Mus musculus Cacna1e (Voltage-dependent R-type calcium channel subunit alpha-1E) [Q61290]

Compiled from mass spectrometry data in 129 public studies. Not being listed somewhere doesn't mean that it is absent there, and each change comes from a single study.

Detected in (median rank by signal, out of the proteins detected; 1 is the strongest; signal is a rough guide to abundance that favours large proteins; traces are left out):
• dentate gyrus: #830 of 3800 (2 studies, 780 to 870)
• striatum: #1300 of 5700 (7 studies, 530 to 3000)
• hippocampus: #1500 of 4700 (34 studies, middle half 1100 to 1900)
• nucleus accumbens: #970 of 1900 (1 study)
• prefrontal cortex: #1700 of 5600 (4 studies, 1400 to 2000)
• frontal cortex: #1700 of 5400 (2 studies, 1500 to 1800)
• thalamus: #2100 of 8800 (1 study)
• cerebral cortex: #1700 of 5000 (13 studies, middle half 1400 to 2300)
• brain: #1900 of 5800 (34 studies, middle half 1300 to 2300)
• medial prefrontal cortex: #1300 of 2400 (1 study)
• iKras PDAC cells: #2100 of 5100 (1 study)
• corpus callosum: #2200 of 5100 (2 studies, 1500 to 2900)
• cortical GFP-negative cells: #2400 of 4700 (1 study)
• hypothalamus: #2900 of 6700 (4 studies, 1700 to 3700)
• hippocampal neurons: #3100 of 7300 (2 studies, 1900 to 4200)
• mixed forebrain culture: #2100 of 3300 (1 study)
• cortex: #2800 of 5400 (2 studies, 1500 to 4000)
• cortical neurons: #3300 of 7700 (2 studies, 2100 to 4600)
• kidney: #3600 of 8200 (2 studies, 3400 to 3800)
• cultured hippocampal neurons: #2700 of 4400 (1 study)
• primary neurons: #4000 of 9200 (1 study)
• hippocampal CA pyramidal cell layer: #2600 of 3800 (1 study)
• hippocampal graft (Homo sapiens with Mus musculus): #3800 of 7600 (1 study)
• retina: #4000 of 7300 (1 study)
• cerebellum: #4400 of 6700 (4 studies, 3700 to 4600)

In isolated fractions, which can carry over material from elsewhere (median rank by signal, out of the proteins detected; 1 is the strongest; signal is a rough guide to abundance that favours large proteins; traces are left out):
• brain, membranes: #250 of 3900 (3 studies, 230 to 910)
• cerebral cortex, synaptoneurosomes: #580 of 8600 (1 study)
• forebrain, integral membranes: #350 of 1900 (1 study)
• hippocampus, synaptic membranes: #520 of 2900 (1 study)
• brain, synaptic vesicles: #650 of 3100 (1 study)
• hippocampus, autophagic vesicles: #510 of 1800 (1 study)
• prefrontal cortex, synaptic membranes: #710 of 3100 (1 study)
• hippocampus, synaptosomes: #1000 of 5000 (3 studies, 700 to 1700)
• striatum, synaptic membranes: #740 of 2700 (2 studies, 710 to 770)
• cerebral cortex, synaptosomes: #1300 of 6400 (2 studies, 680 to 1900)
• brain, synaptoneurosomes: #1100 of 4300 (1 study)

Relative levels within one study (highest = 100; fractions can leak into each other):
• brain 100, liver 23, kidney 20
• cerebral cortex 100, hippocampus 93, cerebellum 41
• brain 100, liver 38, kidney 31
• brain 100, large intestine 11
• dorsal spinal cord 100
• frontal cortex 100, hippocampus 94, striatum 69, septum 66, down to cerebellum 16

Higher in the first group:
• 4 weeks vs 1 week of age, in brain of C57BL/6J mice: 1.7x (n=9)

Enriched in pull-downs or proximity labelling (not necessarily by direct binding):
• PSD95 intrabody-TurboID vs control TurboID, wild-type mice, 1 month, in biotinylated proteins captured from hippocampal CA1 pyramidal neurons of mice: 2.4x (n=4)
• PSD95 intrabody-TurboID vs control TurboID, AppNL-G-F mice, 1 month, in biotinylated proteins captured from hippocampal CA1 pyramidal neurons of mice: 2.6x (n=4)
• PSD95-TurboID in stratum oriens vs control TurboID, in biotinylated proteins captured from hippocampal CA1 of mice: 3.1x (n=4)
• PSD95-TurboID in stratum radiatum vs control TurboID, in biotinylated proteins captured from hippocampal CA1 of mice: 4.3x (n=4)

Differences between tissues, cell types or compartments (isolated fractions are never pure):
• cerebellum vs hippocampus, males, in Mus musculus synaptic membranes: 5.5x lower (n=4)
• cerebellum vs frontal cortex, in Mus musculus: 6.2x lower (n=8)
• dorsal spinal cord vs dorsal root ganglia, in Mus musculus: quantified only in Spinal cord (n=6)
• cranial vs spinal motor neurons, both untreated at 0 h, in Mus musculus: 2.9x higher (n=2)
• kidney vs brain, in Mus musculus: 5.1x lower (n=2)
• kidney vs brain, in Mus musculus: 3.3x lower (n=2)
• liver vs brain, in Mus musculus: 4.3x lower (n=2)
• liver vs brain, in Mus musculus: 2.7x lower (n=2)

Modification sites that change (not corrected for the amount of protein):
• S15 phosphorylation (Q61290): low dose SKF vs vehicle, in striatum of mice: quantified only in vehicle (n=4)
• S1980 phosphorylation (Q61290): high KCl (56 mM, 5 min) vs low KCl (5.6 mM, 5 min), in cultured hippocampal neurons from mouse embryos (DIV21): 1.4x lower (n=4)
• S2054 phosphorylation (Q61290): P301S (PS19) tauopathy model vs wild type, in brain (anterior left hemisphere) of mice: 2.3x higher (n=4)
• S2073 phosphorylation (Q61290): high KCl (56 mM, 5 min) vs low KCl (5.6 mM, 5 min), in cultured hippocampal neurons from mouse embryos (DIV21): 1.5x lower (n=4)
• S737 phosphorylation (Q61290): low dose SKF vs vehicle, in striatum of mice: 11x higher (n=4)
• S758 phosphorylation (Q61290): TrkC D240A;D242A knock-in vs wild type, in hippocampus of 4-week-old mice: 1.3x higher (n=4)
• S856 phosphorylation (Q61290): P301S (PS19) tauopathy model vs wild type, in brain (anterior left hemisphere) of mice: 1.6x higher (n=4)
• S873 phosphorylation (Q61290): TrkC D240A;D242A knock-in vs wild type, in cortex of 4-6 week-old mice: 1.3x higher (n=4)
• S873 phosphorylation (Q61290): high KCl (56 mM, 5 min) vs low KCl (5.6 mM, 5 min), in cultured hippocampal neurons from mouse embryos (DIV21): 2.4x lower (n=4)
• S873 phosphorylation (Q61290): TrkC D240A;D242A knock-in vs wild type, in hippocampus of 4-week-old mice: 1.5x higher (n=4)
• S934 phosphorylation (Q61290): pilocarpine-induced status epilepticus vs mock treatment, both 4 h after, diazepam given to both, in hippocampus of adult male C57BL/6N mice: 1.3x lower (n=4)
• S948 phosphorylation (Q61290): pilocarpine-induced status epilepticus vs mock treatment, both 4 h after, diazepam given to both, in hippocampus of adult male C57BL/6N mice: 1.5x lower (n=4)
• T1006 phosphorylation (Q61290): high KCl (56 mM, 5 min) vs low KCl (5.6 mM, 5 min), in cultured hippocampal neurons from mouse embryos (DIV21): 1.5x lower (n=4)
• T2089 phosphorylation (Q61290): high KCl (56 mM, 5 min) vs low KCl (5.6 mM, 5 min), in cultured hippocampal neurons from mouse embryos (DIV21): 1.7x lower (n=4)
• T2111 phosphorylation (Q61290): high KCl (56 mM, 5 min) vs low KCl (5.6 mM, 5 min), in cultured hippocampal neurons from mouse embryos (DIV21): 1.4x lower (n=4)
• T29 phosphorylation (Q61290): TrkC D240A;D242A knock-in vs wild type, in cortex of 4-6 week-old mice: 1.3x higher (n=4)
• T29 phosphorylation (Q61290): high KCl (56 mM, 5 min) vs low KCl (5.6 mM, 5 min), in cultured hippocampal neurons from mouse embryos (DIV21): 2x lower (n=4)